**actn3b, Actinin alpha 3b, Danio rerio**

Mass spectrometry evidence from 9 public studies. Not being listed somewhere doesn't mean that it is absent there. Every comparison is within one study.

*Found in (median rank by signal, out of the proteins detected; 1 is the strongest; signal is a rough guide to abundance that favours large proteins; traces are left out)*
- larval trunk [no. 280 of 5700 (1 study)]
- larva [no. 260 of 1300 (1 study)]
- embryo [no. 230 of 1000 (2 studies, 67 to 390)]
- heart [no. 360 of 1200 (1 study)]
- liver [no. 300 of 700 (1 study)]
- atrium [no. 950 of 5300 (1 study)]
- eye [no. 950 of 2700 (1 study)]
- testis [no. 760 of 1100 (1 study)]
- ventricle [no. 2500 of 5000 (1 study)]

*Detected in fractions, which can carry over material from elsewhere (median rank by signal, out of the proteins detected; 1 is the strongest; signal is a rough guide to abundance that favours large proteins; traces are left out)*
- skeletal muscle, mitochondria [no. 77 of 1100 (1 study)]